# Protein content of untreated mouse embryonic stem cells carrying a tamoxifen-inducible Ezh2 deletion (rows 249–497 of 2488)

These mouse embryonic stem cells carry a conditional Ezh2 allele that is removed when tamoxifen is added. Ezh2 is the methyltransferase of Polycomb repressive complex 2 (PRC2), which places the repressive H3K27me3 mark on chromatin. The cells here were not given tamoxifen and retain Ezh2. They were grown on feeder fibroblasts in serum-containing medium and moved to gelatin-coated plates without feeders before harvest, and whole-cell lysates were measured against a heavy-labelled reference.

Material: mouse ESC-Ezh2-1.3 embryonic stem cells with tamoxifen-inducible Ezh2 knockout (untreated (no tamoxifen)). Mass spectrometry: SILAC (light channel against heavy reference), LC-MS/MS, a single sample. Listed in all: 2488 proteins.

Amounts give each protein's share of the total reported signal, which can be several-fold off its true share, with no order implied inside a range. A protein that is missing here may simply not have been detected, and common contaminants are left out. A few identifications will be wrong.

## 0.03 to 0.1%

| symbol | description |
| --- | --- |
| Acly | ATP-citrate synthase |
| Aco2 | Aconitate hydratase, mitochondrial |
| Actn1 | Alpha-actinin-1 |
| Adh5 | Alcohol dehydrogenase class-3 |
| Adss2 | Adenylosuccinate synthetase isozyme 2 |
| Ahsa1 | Activator of 90 kDa heat shock protein ATPase homolog 1 |
| Anp32a | Acidic leucine-rich nuclear phosphoprotein 32 family member A |
| Anp32b | Acidic leucine-rich nuclear phosphoprotein 32 family member B |
| Anxa6 | Annexin A6 |
| Ap2b1 | AP-2 complex subunit beta |
| Apex1 | DNA repair nuclease/redox regulator APEX1 |
| Arf3/Arf1/Arf2 | ADP-ribosylation factor 3 |
| Arhgdia | Rho GDP-dissociation inhibitor 1 |
| Asns | Asparagine synthetase [glutamine-hydrolyzing] |
| Atp1a1 | Sodium/potassium-transporting ATPase subunit alpha-1 |
| Atp2a2 | Sarcoplasmic/endoplasmic reticulum calcium ATPase 2 |
| Atp5f1c | ATP synthase F(1) complex subunit gamma, mitochondrial |
| Atp5pb | ATP synthase peripheral stalk subunit b, mitochondrial |
| Atp5pd | ATP synthase peripheral stalk subunit d, mitochondrial |
| Atp5po | ATP synthase peripheral stalk subunit OSCP, mitochondrial |
| Btf3 | Transcription factor BTF3 |
| Bzw1 | eIF5-mimic protein 2 |
| C1qbp | Complement component 1 Q subcomponent-binding protein, mitochondrial |
| Cacybp | Calcyclin-binding protein |
| Cap1 | Adenylyl cyclase-associated protein 1 |
| Capzb | F-actin-capping protein subunit beta |
| Cbx3 | Chromobox protein homolog 3 |
| Cbx5 | Chromobox protein homolog 5 |
| Ckap4 | Cytoskeleton-associated protein 4 |
| Ckb | Creatine kinase B-type |
| Cnbp | CCHC-type zinc finger nucleic acid binding protein |
| Cnn3 | Calponin-3 |
| Cox5a | Cytochrome c oxidase subunit 5A, mitochondrial |
| Cs | Citrate synthase, mitochondrial |
| Csnk2a1 | Casein kinase II subunit alpha |
| Ctbp2 | C-terminal-binding protein 2 |
| Cth | Cystathionine gamma-lyase |
| Ctnnb1 | Catenin beta-1 |
| Cycs | Cytochrome c, somatic |
| Ddx1 | ATP-dependent RNA helicase DDX1 |
| Ddx17 | Probable ATP-dependent RNA helicase DDX17 |
| Ddx21 | Nucleolar RNA helicase 2 |
| Ddx39a | ATP-dependent RNA helicase DDX39A |
| Dek | Protein DEK |
| Dhx15 | ATP-dependent RNA helicase DHX15 |
| Dnaja2 | DnaJ homolog subfamily A member 2 |
| Dnmt3a | DNA (cytosine-5)-methyltransferase 3A |
| Dpy30 | Protein dpy-30 homolog |
| Dstn | Destrin |
| Dynll1 | Dynein light chain 1, cytoplasmic |
| Eif2s1 | Eukaryotic translation initiation factor 2 subunit 1 |
| Eif2s2 | Eukaryotic translation initiation factor 2 subunit 2 |
| Eif2s3x | Eukaryotic translation initiation factor 2 subunit 3, X-linked |
| Eif3c | Eukaryotic translation initiation factor 3 subunit C |
| Eif3d | Eukaryotic translation initiation factor 3 subunit D |
| Eif3e | Eukaryotic translation initiation factor 3 subunit E |
| Eif3f | Eukaryotic translation initiation factor 3 subunit F |
| Eif3i | Eukaryotic translation initiation factor 3 subunit I |
| Eif3l | Eukaryotic translation initiation factor 3 subunit L |
| Eif3m | Eukaryotic translation initiation factor 3 subunit M |
| Eif4g1 | Eukaryotic translation initiation factor 4 gamma 1 |
| Eif4h | Eukaryotic translation initiation factor 4H |
| Eif6 | Eukaryotic translation initiation factor 6 |
| Elavl1 | ELAV-like protein 1 |
| Erh | Enhancer of rudimentary homolog |
| Etf1 | Eukaryotic peptide chain release factor subunit 1 |
| Etfa | Electron transfer flavoprotein subunit alpha, mitochondrial |
| Ezr | Ezrin |
| Fabp3 | Fatty acid-binding protein, heart |
| Fau | Ubiquitin-like FUBI-ribosomal protein eS30 fusion protein |
| Fbl | rRNA 2'-O-methyltransferase fibrillarin |
| Fkbp3 | Peptidyl-prolyl cis-trans isomerase FKBP3 |
| Fscn1 | Fascin |
| Fus | RNA-binding protein FUS |
| G3bp2 | Ras GTPase-activating protein-binding protein 2 |
| Gldc | Glycine dehydrogenase (decarboxylating), mitochondrial |
| Glrx3 | Glutaredoxin-3 |
| Gmps | GMP synthase [glutamine-hydrolyzing] |
| Gnb1 | Guanine nucleotide-binding protein G(I)/G(S)/G(T) subunit beta-1 |
| Gnl3 | Guanine nucleotide-binding protein-like 3 |
| Gpd2 | Glycerol-3-phosphate dehydrogenase, mitochondrial |
| Gspt1 | Eukaryotic peptide chain release factor GTP-binding subunit ERF3A |
| H1-1 | Histone H1.1 |
| H1-2 | Histone H1.2 |
| H2az2/H2az1 | Histone H2A.V |
| Hadh | Hydroxyacyl-coenzyme A dehydrogenase, mitochondrial |
| Hat1 | Histone acetyltransferase type B catalytic subunit |
| Hdac1 | Histone deacetylase 1 |
| Hdgf | Hepatoma-derived growth factor |
| Hmgb1 | High mobility group protein B1 |
| Hmgb2 | High mobility group protein B2 |
| Hmgcs1 | Hydroxymethylglutaryl-CoA synthase, cytoplasmic |
| Hnrnpa0 | Heterogeneous nuclear ribonucleoprotein A0 |
| Hnrnph1 | Heterogeneous nuclear ribonucleoprotein H |
| Hyou1 | Hypoxia up-regulated protein 1 |
| Iars1 | Isoleucine--tRNA ligase, cytoplasmic |
| Idh2 | Isocitrate dehydrogenase [NADP], mitochondrial |
| Idh3a | Isocitrate dehydrogenase [NAD] subunit alpha, mitochondrial |
| Ipo7 | Importin-7 |
| Iqgap1 | Ras GTPase-activating-like protein IQGAP1 |
| Kars1 | Lysine--tRNA ligase |
| Khsrp | Far upstream element-binding protein 2 |
| L1td1 | LINE-1 type transposase domain-containing protein 1 |
| Lamc1 | Laminin subunit gamma-1 |
| Lars1 | Leucine--tRNA ligase, cytoplasmic |
| Lgals1 | Galectin-1 |
| Lmna | Prelamin-A/C |
| Mars1 | Methionine--tRNA ligase, cytoplasmic |
| Mat2a | S-adenosylmethionine synthase isoform type-2 |
| Mcm4 | DNA replication licensing factor MCM4 |
| Nars1 | Asparagine--tRNA ligase, cytoplasmic |
| Nedd4 | E3 ubiquitin-protein ligase NEDD4 |
| Nop56 | Nucleolar protein 56 |
| Nop58 | Nucleolar protein 58 |
| Nsun2 | RNA cytosine C(5)-methyltransferase NSUN2 |
| Nudc | Nuclear migration protein nudC |
| Nup155 | Nuclear pore complex protein Nup155 |
| Nup93 | Nuclear pore complex protein Nup93 |
| Ogdh | 2-oxoglutarate dehydrogenase complex component E1 |
| Park7 | Parkinson disease protein 7 homolog |
| Parp1 | Poly [ADP-ribose] polymerase 1 |
| Pdha1 | Pyruvate dehydrogenase E1 component subunit alpha, somatic form, mitochondrial |
| Pdhb | Pyruvate dehydrogenase E1 component subunit beta, mitochondrial |
| Pebp1 | Phosphatidylethanolamine-binding protein 1 |
| Pfas | Phosphoribosylformylglycinamidine synthase |
| Pgd | 6-phosphogluconate dehydrogenase, decarboxylating |
| Phgdh | D-3-phosphoglycerate dehydrogenase |
| Plec | Plectin |
| Pnp | Purine nucleoside phosphorylase |
| Ppa1 | Inorganic pyrophosphatase |
| Ppib | Peptidyl-prolyl cis-trans isomerase B |
| Ppid | Peptidyl-prolyl cis-trans isomerase D |
| Prdx4 | Peroxiredoxin-4 |
| Psat1 | Phosphoserine aminotransferase |
| Psma2 | Proteasome subunit alpha type-2 |
| Psma3 | Proteasome subunit alpha type-3 |
| Psma4 | Proteasome subunit alpha type-4 |
| Psma5 | Proteasome subunit alpha type-5 |
| Psma6 | Proteasome subunit alpha type-6 |
| Psma7 | Proteasome subunit alpha type-7 |
| Psmb1 | Proteasome subunit beta type-1 |
| Psmb2 | Proteasome subunit beta type-2 |
| Psmb5 | Proteasome subunit beta type-5 |
| Psmb6 | Proteasome subunit beta type-6 |
| Psmc1 | 26S proteasome regulatory subunit 4 |
| Psmc2 | 26S proteasome regulatory subunit 7 |
| Psmc3 | 26S proteasome regulatory subunit 6A |
| Psmc4 | 26S proteasome regulatory subunit 6B |
| Psmc5 | 26S proteasome regulatory subunit 8 |
| Psmc6 | 26S proteasome regulatory subunit 10B |
| Psmd1 | 26S proteasome non-ATPase regulatory subunit 1 |
| Psmd11 | 26S proteasome non-ATPase regulatory subunit 11 |
| Psmd12 | 26S proteasome non-ATPase regulatory subunit 12 |
| Psmd13 | 26S proteasome non-ATPase regulatory subunit 13 |
| Psmd2 | 26S proteasome non-ATPase regulatory subunit 2 |
| Psmd3 | 26S proteasome non-ATPase regulatory subunit 3 |
| Psmd6 | 26S proteasome non-ATPase regulatory subunit 6 |
| Pycr2 | Pyrroline-5-carboxylate reductase 2 |
| Qars1 | Glutamine--tRNA ligase |
| Rab1a | Ras-related protein Rab-1A |
| Ranbp1 | Ran-specific GTPase-activating protein |
| Ranbp2 | E3 SUMO-protein ligase RanBP2 |
| Rangap1 | Ran GTPase-activating protein 1 |
| Rars1 | Arginine--tRNA ligase, cytoplasmic |
| Rbm3 | RNA-binding protein 3 |
| Rbm39 | RNA-binding protein 39 |
| Rbmxl1 | RNA binding motif protein, X-linked-like-1 |
| Rpl14 | Large ribosomal subunit protein eL14 |
| Rpl24 | Large ribosomal subunit protein eL24 |
| Rpl26 | Large ribosomal subunit protein uL24 |
| Rpl27a | Large ribosomal subunit protein uL15 |
| Rpl34 | Large ribosomal subunit protein eL34 |
| Rpl35 | Large ribosomal subunit protein uL29 |
| Rpl36 | Large ribosomal subunit protein eL36 |
| Rpl37a | Large ribosomal subunit protein eL43 |
| Rpl38 | Large ribosomal subunit protein eL38 |
| Rpn1 | Dolichyl-diphosphooligosaccharide--protein glycosyltransferase subunit 1 |
| Rpn2 | Dolichyl-diphosphooligosaccharide--protein glycosyltransferase subunit 2 |
| Rps15 | Small ribosomal subunit protein uS19 |
| Rps15a | Small ribosomal subunit protein uS8 |
| Rps20 | Small ribosomal subunit protein uS10 |
| Rps23 | Small ribosomal subunit protein uS12 |
| Rps25 | Small ribosomal subunit protein eS25 |
| Rps26 | Small ribosomal subunit protein eS26 |
| Rps27 | Small ribosomal subunit protein eS27 |
| Rps28 | Small ribosomal subunit protein eS28 |
| Rrm1 | Ribonucleoside-diphosphate reductase large subunit |
| Rsl1d1 | Ribosomal L1 domain-containing protein 1 |
| Rtcb | RNA-splicing ligase RtcB homolog |
| Ruvbl2 | RuvB-like 2 |
| Sae1 | SUMO-activating enzyme subunit 1 |
| Sars1 | Serine--tRNA ligase, cytoplasmic |
| Sdha | Succinate dehydrogenase [ubiquinone] flavoprotein subunit, mitochondrial |
| Serbp1 | SERPINE1 mRNA-binding protein 1 |
| Sf3a1 | Splicing factor 3A subunit 1 |
| Slc25a13 | Electrogenic aspartate/glutamate antiporter SLC25A13, mitochondrial |
| Slc3a2 | Amino acid transporter heavy chain SLC3A2 |
| Smarca5 | SWI/SNF-related matrix-associated actin-dependent regulator of chromatin subfamily A member 5 |
| Snd1 | Staphylococcal nuclease domain-containing protein 1 |
| Snrpb/Snrpn | Small nuclear ribonucleoprotein-associated protein B |
| Snrpd1 | Small nuclear ribonucleoprotein Sm D1 |
| Snrpd3 | Small nuclear ribonucleoprotein Sm D3 |
| Snu13 | NHP2-like protein 1 |
| Sod1 | Superoxide dismutase [Cu-Zn] |
| Sptan1 | Spectrin alpha chain, non-erythrocytic 1 |
| Sptbn1 | Spectrin beta chain, non-erythrocytic 1 |
| Srm | Spermidine synthase |
| Srsf1 | Serine/arginine-rich splicing factor 1 |
| Srsf2 | Serine/arginine-rich splicing factor 2 |
| Srsf3 | Serine/arginine-rich splicing factor 3 |
| Srsf6 | Serine/arginine-rich splicing factor 6 |
| Srsf7 | Serine/arginine-rich splicing factor 7 |
| Ssb | Lupus La protein homolog |
| Ssrp1 | FACT complex subunit SSRP1 |
| St13 | Hsc70-interacting protein |
| Strap | Serine-threonine kinase receptor-associated protein |
| Sugt1 | Protein SGT1 homolog |
| Supt16h | FACT complex subunit SPT16 |
| Syncrip | Heterogeneous nuclear ribonucleoprotein Q |
| Tagln2 | Transgelin-2 |
| Taldo1 | Transaldolase |
| Tars1 | Threonine--tRNA ligase 1, cytoplasmic |
| Tdh | L-threonine 3-dehydrogenase, mitochondrial |
| Tfrc | Transferrin receptor protein 1 |
| Tln1 | Talin-1 |
| Tmem43 | Transmembrane protein 43 |
| Tmsb10/Tmsb4x | Thymosin beta-10 |
| Tnpo1 | Transportin-1 |
| Top2a | DNA topoisomerase 2-alpha |
| Tpi1 | Triosephosphate isomerase |
| Trap1 | Heat shock protein 75 kDa, mitochondrial |
| Tuba1a | Tubulin alpha-1A chain |
| Tubb2b | Tubulin beta-2B chain |
| Txn | Thioredoxin |
| Txnrd1 | Thioredoxin reductase 1, cytoplasmic |
| U2af1 | Splicing factor U2AF 35 kDa subunit |
| U2af2 | Splicing factor U2AF 65 kDa subunit |
| Uba2 | SUMO-activating enzyme subunit 2 |
| Ube2d3/Ube2d2 | Ubiquitin-conjugating enzyme E2 D3 |
| Umps | Uridine 5'-monophosphate synthase |
| Upp1 | Uridine phosphorylase 1 |
| Uqcrc1 | Cytochrome b-c1 complex subunit 1, mitochondrial |
| Uqcrc2 | Cytochrome b-c1 complex subunit 2, mitochondrial |
| Usp7 | Ubiquitin carboxyl-terminal hydrolase 7 |
| Utf1 | Undifferentiated embryonic cell transcription factor 1 |
| Vars1 | Valine--tRNA ligase |
| Ybx1 | Y-box-binding protein 1 |
| Ywhab | 14-3-3 protein beta/alpha |
| Ywhah | 14-3-3 protein eta |